**Homo sapiens Actin-binding protein WASF2 (WASF2) (entries 1 to 283 of 850)**

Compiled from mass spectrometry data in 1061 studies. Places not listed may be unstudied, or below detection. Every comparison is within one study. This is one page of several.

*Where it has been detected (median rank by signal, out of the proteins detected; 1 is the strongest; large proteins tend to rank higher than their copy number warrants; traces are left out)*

intermediate monocytes: #490 of 4100 (1 study)
CHME3 cells: #490 of 3800 (1 study)
kidney tubules: #580 of 5000 (1 study)
NT2-D1 cells: #600 of 4800 (1 study)
LGG275 astrocytoma cells: #670 of 5300 (1 study)
colon goblet cells: #810 of 6800 (1 study)
pancreatic stroma: #760 of 5300 (1 study)
iPSC-derived astrocytes (Homo sapiens with JC polyomavirus): #920 of 7600 (1 study)
skin organoid epidermis: #890 of 7100 (1 study)
jejunal enteroids: #900 of 6700 (1 study)
B cells: #730 of 4400 (2 studies, 700 to 760)
epidermis: #530 of 2300 (3 studies, 480 to 1000)
spleen: #640 of 3200 (1 study)
head and neck squamous cell carcinoma tumor: #1100 of 9200 (1 study)
pancreatic tumor: #1100 of 8200 (2 studies, 1000 to 1100)
SEM cells: #1100 of 8100 (1 study)
platelets: #660 of 3100 (7 studies, 470 to 1100)
circulating osteoprogenitor cells: #640 of 2900 (1 study)
macrophages: #730 of 3600 (2 studies, 610 to 850)
chronic lymphocytic leukemia cells: #760 of 3800 (3 studies, 710 to 900)
mature monocyte-derived dendritic cells (Homo sapiens with human herpesvirus 2): #760 of 3800 (1 study)
SNU-387 cells: #990 of 6300 (2 studies, 920 to 1100)
iPSC-derived macrophages: #870 of 4500 (4 studies, 670 to 2100)
articular chondrocytes: #1100 of 7200 (1 study)
monocyte-derived macrophages: #880 of 4300 (9 studies, middle half 780 to 1300)
lung endothelial cells: #1200 of 8500 (1 study)
endothelial colony forming cells: #1200 of 8300 (1 study)
lymphoma cell lines: #1300 of 9100 (1 study)
intestinal epithelial cell monolayers: #1000 of 5500 (1 study)
luminal progenitor cells: #1000 of 5800 (1 study)
mature monocyte-derived dendritic cells: #840 of 3800 (1 study)
foreskin fibroblasts: #1200 of 7200 (1 study)
microglia: #1200 of 7200 (1 study)
kidney endothelial cells: #1300 of 8500 (1 study)
tumor: #1100 of 6200 (1 study)
iPSC-derived microglia: #970 of 4800 (4 studies, 610 to 1400)
breast tumor: #900 of 4100 (5 studies, 760 to 1700)
monocyte-derived mature dendritic cells: #880 of 3900 (1 study)
cardiac endothelial cells: #1300 of 8400 (1 study)
exocrine pancreas: #1100 of 5800 (2 studies, 980 to 1200)
blood platelets: #750 of 2600 (4 studies, 610 to 1600)
fibroblasts (Homo sapiens with Murine respirovirus): #1300 of 7300 (1 study)
metastatic pancreatic ductal adenocarcinoma tumor: #1200 of 7000 (1 study)
glomeruli: #650 of 1900 (3 studies, 550 to 1000)
blood neutrophils: #960 of 4000 (6 studies, 630 to 2200)
blood outgrowth endothelial cells: #1400 of 8300 (1 study)
CD34+ hematopoietic stem/progenitor cells: #1300 of 7000 (1 study)
esophagus: #890 of 3400 (5 studies, 880 to 1800)
exocrine pancreas parenchyma: #1200 of 5900 (1 study)
brain endothelial cells: #1400 of 8500 (1 study)
liver endothelial cells: #1400 of 8400 (1 study)
jejunal mucosa: #1300 of 6400 (1 study)
peripheral blood mononuclear cells: #1200 of 5900 (5 studies, 1100 to 2000)
hTERT RPE-1 cells: #1400 of 7800 (2 studies, 1300 to 1500)
monocyte-derived mature dendritic cells (Homo sapiens with Human alphaherpesvirus 2): #980 of 3900 (1 study)
aortic endothelial cells: #1200 of 6100 (2 studies, 1200 to 1300)
EA.hy926 cells: #1400 of 7900 (2 studies, 1200 to 1600)
anterior lens capsule: #1200 of 5500 (1 study)
CD8+ T cell clones: #850 of 2800 (1 study)
transplanted colon organoids: #1100 of 4700 (1 study)
tonsil: #1100 of 5000 (1 study)
pancreas: #1200 of 5400 (4 studies, 480 to 2700)
monocytes: #900 of 2900 (4 studies, 540 to 1900)
intestinal organoid monolayers (Homo sapiens with microbial community): #1300 of 6300 (1 study)
uterine fluid: #830 of 2400 (1 study)
HFFF2 cells: #1400 of 6700 (1 study)
monocyte-derived mature dendritic cells (Homo sapiens with Human alphaherpesvirus 1): #1100 of 3900 (1 study)
CD4+ T cells: #1200 of 5200 (4 studies, 1000 to 3100)
HCT-15 cells: #1300 of 5900 (2 studies, 860 to 1700)
RT-112 cells: #870 of 2600 (2 studies, 720 to 1000)
pleura: #1300 of 5500 (1 study)
glioblastoma cells: #1400 of 6400 (5 studies, 1100 to 1900)
lung airway cells: #670 of 1500 (1 study)
melanoma: #1500 of 7300 (3 studies, 1300 to 2400)
KURAMOCHI cells: #1300 of 5100 (1 study)
mobilized peripheral blood CD34+ cells: #1600 of 8300 (1 study)
neutrophils: #950 of 2900 (5 studies, 450 to 1100)
colorectal adenoma: #1300 of 5200 (2 studies, 1100 to 1500)
leukemic stem/progenitor cells: #1600 of 7800 (1 study)
AML blasts: #1400 of 5800 (2 studies, 870 to 1900)
QBI-293 cells: #1500 of 7000 (1 study)
HEK293A cells: #1200 of 4400 (1 study)
mature monocyte-derived dendritic cells (Homo sapiens with human herpesvirus 1): #1100 of 3800 (1 study)
CD3+ T cells: #1000 of 3100 (1 study)
mammary epithelial and breast cancer cell lines: #1200 of 4300 (1 study)
MRC-5 cells (Homo sapiens with Simian adenovirus Y25 with Severe acute respiratory syndrome coronavirus 2): #1400 of 5900 (1 study)
colon organoids: #1300 of 5400 (2 studies, 1200 to 1500)
carotid atherosclerotic plaque: #1200 of 4400 (1 study)
cartilage chondrocytes: #1000 of 3100 (1 study)
enteroids: #1500 of 6300 (1 study)
oral squamous cell carcinoma: #1200 of 4600 (1 study)
THP-1 macrophages (Homo sapiens with Vaccinia virus): #1600 of 7200 (1 study)
Ishikawa cells: #1400 of 5400 (2 studies, 1200 to 1600)
SK-N-SH cells (Homo sapiens with Severe acute respiratory syndrome coronavirus 2): #1300 of 4600 (1 study)
MFM223 and MDA-MB-231 cells: #1600 of 6900 (1 study)
CaOV3 cells: #1300 of 5000 (1 study)
MDA-MB-436 cells: #760 of 1600 (1 study)
kidney cortex: #1100 of 3600 (2 studies, 230 to 2000)
T2 cells: #1300 of 4700 (1 study)
AMO-1 cells: #1400 of 5300 (1 study)
conventional CD4+ T cells: #1000 of 3000 (1 study)
THP-1 macrophages: #1300 of 4900 (9 studies, middle half 1300 to 1500)
brain microvascular endothelial cells: #1300 of 4900 (5 studies, 1200 to 1800)
JHOC-5 cells: #1600 of 6900 (2 studies)
dermal lymphatic endothelial cells: #1300 of 4600 (1 study)
patient-derived glioblastoma cells: #1200 of 4100 (1 study)
RS4;11 cells: #1500 of 5800 (1 study)
synovial membrane: #1600 of 7000 (1 study)
small intestine epithelium: #580 of 890 (1 study)
skin tumor: #1600 of 6500 (1 study)
organotypic epidermis: #1600 of 6700 (1 study)
pancreatic neuroendocrine neoplasm: #1600 of 7000 (1 study)
regulatory T cells: #1100 of 3100 (1 study)
RPMI-8226 cells: #1600 of 6200 (2 studies, 1300 to 1800)
SK-OV-3 cells: #1400 of 4800 (3 studies, 1100 to 1800)
prostate cancer cells: #2000 of 9600 (1 study)
jejunal enterocytes: #1600 of 6200 (1 study)
THP-1 cells (Homo sapiens with Mycobacterium marinum): #1100 of 3100 (1 study)
mesangial cells: #1700 of 6800 (1 study)
dermal microvascular endothelial cells: #1600 of 6700 (2 studies, 1200 to 2100)
LPS141 cells: #1700 of 6600 (1 study)
NCI-H23 cells: #1600 of 6100 (2 studies, 1400 to 1700)
breast: #1700 of 6600 (2 studies, 1200 to 2200)
mature scar: #770 of 1400 (1 study)
NALM-6 cells: #1900 of 8100 (1 study)
low-grade serous ovarian carcinoma cell lines: #1500 of 5500 (1 study)
MOLT-4 cells: #1500 of 5600 (2 studies, 1500 to 1600)
placenta barrier model: #1700 of 7000 (1 study)
KM12C cells: #1700 of 6800 (1 study)
MM.1S cells: #1600 of 5600 (8 studies, middle half 1500 to 1900)
ovarian clear cell carcinoma cells: #1600 of 6100 (1 study)
SupT1 cells: #1000 of 2300 (1 study)
HaCaT cells (Homo sapiens with Human alphaherpesvirus 1): #1600 of 5800 (1 study)
SW1463 cells: #1900 of 8600 (1 study)
BeWo b30 cells: #1300 of 4000 (1 study)
memory T cells: #1600 of 5500 (1 study)
HFFF-TERT fibroblasts (Homo sapiens with Human betaherpesvirus 5): #1800 of 7000 (2 studies, 1300 to 2200)
BJ-5ta cells: #1700 of 6400 (1 study)
T-ALL cells: #1800 of 7500 (1 study)
HFFF2 cells (Homo sapiens with Human betaherpesvirus 5): #1800 of 6800 (1 study)
stratum corneum: #1300 of 3500 (1 study)
cardiac organoids: #1500 of 5200 (2 studies, 950 to 2100)
monocyte-derived dendritic cells: #980 of 2100 (1 study)
VL-17A cells: #1700 of 6100 (1 study)
Burkitt lymphoma tumor: #1500 of 4900 (1 study)
dermal fibroblasts: #1600 of 5700 (9 studies, middle half 1600 to 2000)
CD4+CCR6+ T cells: #1500 of 5000 (1 study)
1321N1 cells: #2200 of 11000 (1 study)
mesenchymal stem cells: #1700 of 6300 (3 studies, 1600 to 2200)
naive T cells: #1600 of 5400 (1 study)
medulloblastoma tumor: #2000 of 8300 (1 study)
ReN-derived astrocytes: #1000 of 2300 (1 study)
lung alveoli: #880 of 1700 (1 study)
HEL cells: #1600 of 5500 (1 study)
choroid plexus organoids: #1700 of 6300 (1 study)
ovarian tumor: #1900 of 7300 (3 studies, 1700 to 2700)
tumor-associated macrophages: #1500 of 4700 (2 studies, 1100 to 1800)
ovarian carcinoma: #1400 of 4400 (1 study)
HT-29 cells: #1800 of 7100 (6 studies, 1100 to 2600)
lung tumor: #1500 of 4700 (5 studies, 1100 to 1900)
IGROV1 cells: #1600 of 5200 (1 study)
1BR3-hTERT cells: #1900 of 7400 (1 study)
SK-MEL-28 cells: #2300 of 11000 (1 study)
prostate cancer organoids: #1900 of 7100 (1 study)
Mast97 cells: #2100 of 8700 (1 study)
glioblastoma tumor: #1200 of 3100 (1 study)
ABC-1 cells: #1300 of 3300 (1 study)
DAOY cells: #1700 of 5900 (2 studies, 1300 to 2100)
HaCaT cells: #1700 of 5800 (5 studies, 1500 to 2800)
gingival fibroblasts (Homo sapiens with Human alphaherpesvirus 1): #1600 of 5200 (1 study)
A2780 cells: #1800 of 6100 (4 studies, 1100 to 2700)
CD8+ CAR-T cells: #1800 of 6400 (1 study)
coronary artery endothelial cells: #1600 of 4700 (3 studies, 1100 to 1700)
dermis: #1100 of 2500 (2 studies, 480 to 1800)
esophageal epithelium: #1100 of 2500 (1 study)
kidney tubular epithelial cells: #2200 of 9200 (1 study)
lymphoblastoid cells: #1400 of 3600 (2 studies, 1300 to 1400)
KCNR cells: #2100 of 8700 (1 study)
U2OS cells: #1800 of 6600 (13 studies, middle half 1400 to 2200)
KM12SM cells: #1900 of 6700 (1 study)
SW1710 cells: #1100 of 2500 (1 study)
liver metastasis: #1900 of 7000 (1 study)
umbilical cord blood: #1100 of 2200 (1 study)
SaOS-2 cells: #1700 of 5400 (2 studies, 1400 to 2000)
ARPE-19 cells: #1900 of 6600 (2 studies, 1600 to 2200)
HEK293 Flp-In cells: #2100 of 8400 (1 study)
H441 cells: #2000 of 7600 (3 studies, 1100 to 2900)
lentoid bodies: #2200 of 8700 (1 study)
T cells: #1400 of 3900 (6 studies, 1000 to 1900)
pheochromocytoma cells: #1400 of 3600 (1 study)
skin: #1400 of 3400 (9 studies, middle half 1200 to 1800)
adipose tissue mast cells: #1300 of 3000 (1 study)
skin mast cells: #1300 of 2900 (1 study)
SKOV3-IP1 cells: #1900 of 6300 (1 study)
intestine: #1100 of 2200 (1 study)
CD8+ T cells: #1200 of 2600 (1 study)
oral squamous cell carcinoma tissue: #970 of 1700 (1 study)
Flp-In T-REx 293 cells: #2200 of 8300 (1 study)
pericytes (Homo sapiens with Severe acute respiratory syndrome coronavirus 2): #1900 of 6500 (1 study)
LM2 cells: #2000 of 7400 (1 study)
trigeminal ganglion: #1100 of 2300 (1 study)
MRC-5 cells: #1600 of 4700 (2 studies, 1500 to 1800)
melanoma tumor: #1200 of 2700 (1 study)
glomerulus: #1000 of 1900 (3 studies, 800 to 1200)
gastric cancer cell lines: #2100 of 7500 (1 study)
nasal epithelium ALI culture (Homo sapiens with Severe acute respiratory syndrome coronavirus 2): #1600 of 4300 (1 study)
osteoblasts: #2000 of 7100 (1 study)
mitral valve: #1300 of 3000 (1 study)
skull: #1600 of 4200 (2 studies, 440 to 2700)
embryoid bodies: #2100 of 7200 (1 study)
endometrium: #1500 of 4000 (1 study)
low-density neutrophils: #1400 of 3200 (1 study)
nasal epithelium ALI culture: #1600 of 4300 (1 study)
T24 cells: #1900 of 5700 (3 studies, 1600 to 2100)
cultured cancer cells: #2200 of 8300 (1 study)
lung: #1400 of 3400 (9 studies, middle half 1300 to 1500)
AC16 cells (Homo sapiens with Severe acute respiratory syndrome coronavirus 2): #1600 of 4400 (1 study)
bronchial epithelial cells (Homo sapiens with Severe acute respiratory syndrome coronavirus 2): #1800 of 5400 (1 study)
PC-3 cells: #2000 of 6400 (9 studies, middle half 1900 to 2400)
myotubes: #1400 of 3500 (2 studies, 1200 to 1700)
Panc-1 cells: #1900 of 6200 (6 studies, 1100 to 2200)
peripheral blood leukemia cells: #1900 of 5600 (3 studies, 1800 to 2100)
BLM cells: #2200 of 7700 (1 study)
HFFF-TERT fibroblasts: #2000 of 6900 (2 studies, 1500 to 2600)
KMS-34 cells: #1700 of 4700 (1 study)
OCI-Ly1 cells: #2200 of 7900 (1 study)
bone marrow stromal stem cells: #1500 of 3700 (1 study)
MD55A3 cells: #2200 of 7700 (1 study)
giant cell tumor of bone cells: #2100 of 7000 (1 study)
U1 cells (Homo sapiens with Human immunodeficiency virus 1): #2000 of 6400 (1 study)
K562 cells: #2000 of 6200 (20 studies, middle half 1800 to 2600)
OVSAHO cells: #1800 of 5000 (1 study)
pericytes (Homo sapiens with Human immunodeficiency virus 1 with Severe acute respiratory syndrome coronavirus 2): #2000 of 6500 (1 study)
HFF-1 cells: #2200 of 7200 (2 studies, 2100 to 2200)
HFFF-TERT fibroblasts (Homo sapiens with Vaccinia virus): #2100 of 6900 (2 studies, 1500 to 2700)
dental pulp stem cells: #1700 of 4400 (1 study)
BT-20 cells: #2000 of 6000 (2 studies)
Jurkat cells: #2000 of 5900 (16 studies, middle half 1500 to 2500)
A549 cells (Homo sapiens with Simian adenovirus Y25 with Severe acute respiratory syndrome coronavirus 2): #2000 of 6400 (1 study)
LX-2 cells: #2200 of 7300 (2 studies)
bronchial epithelial cells (Homo sapiens with Severe acute respiratory syndrome-related coronavirus): #1900 of 5400 (1 study)
colon: #1700 of 4400 (6 studies, 1100 to 2200)
thymus: #1400 of 3100 (1 study)
thoracic aorta: #2100 of 6800 (1 study)
pancreatic islets: #1800 of 4700 (3 studies, 1200 to 1900)
medulloblastoma: #2300 of 7700 (2 studies, 1900 to 2600)
TIG-3 cells: #2100 of 6700 (1 study)
skin fibroblasts: #1700 of 4100 (9 studies, middle half 1200 to 1900)
MOLM-13 cells: #2300 of 7600 (2 studies)
tear fluid: #1400 of 3100 (4 studies, 1200 to 1700)
retinal pigment epithelium: #2200 of 7100 (1 study)
fibroblasts: #2000 of 5700 (6 studies, 1300 to 2300)
bronchial epithelial cells: #1800 of 4600 (2 studies, 1700 to 1800)
BT-474 cells: #2000 of 5800 (4 studies, 1700 to 2800)
induced regulatory T cells: #1500 of 3500 (1 study)
OKF6/TERT1 cells: #1700 of 4100 (1 study)
bone marrow plasma cells: #1700 of 4400 (2 studies, 1300 to 2100)
colorectal tumor: #1900 of 5100 (4 studies, 1700 to 2900)
Flp-In 293 cells: #2300 of 7700 (1 study)
A431 cells: #2300 of 7900 (3 studies, 1700 to 2600)
OVCAR-8 cells: #2100 of 6300 (2 studies, 1600 to 2500)
AsPC-1 cells: #1700 of 4000 (3 studies, 1600 to 2700)
nasal mucosa: #1700 of 4000 (1 study)
SGBS preadipocytes: #1300 of 2600 (1 study)
sonicate fluid: #1400 of 2700 (1 study)
CHP-212 cells: #1200 of 1900 (1 study)
urinary bladder: #1800 of 4600 (1 study)
liver sinusoidal endothelial cells: #2200 of 6800 (1 study)
HT-1080 cells: #1900 of 5000 (5 studies, 1100 to 2900)
H1299 cells: #2000 of 5900 (2 studies, 1700 to 2400)
2-cell embryo: #2100 of 6100 (1 study)
astrocytes: #1700 of 4000 (3 studies, 1300 to 3800)
BEAS-2B cells: #1900 of 5100 (2 studies, 1500 to 2300)
peripheral blood AML blasts: #2000 of 5500 (1 study)
aortic smooth muscle cells: #1900 of 5300 (1 study)
Tig120 fibroblasts: #1600 of 3500 (1 study)
craniopharyngioma: #1600 of 3600 (1 study)
colon submucosa/wall: #1500 of 3000 (1 study)
AC16 cells: #2200 of 6500 (2 studies, 2100 to 2200)
HMy2.C1R cells: #2400 of 7700 (1 study)
placenta: #1400 of 2500 (1 study)
urothelial cells (Homo sapiens with BK polyomavirus): #2300 of 7500 (1 study)
HMEC-1 cells: #1600 of 3300 (1 study)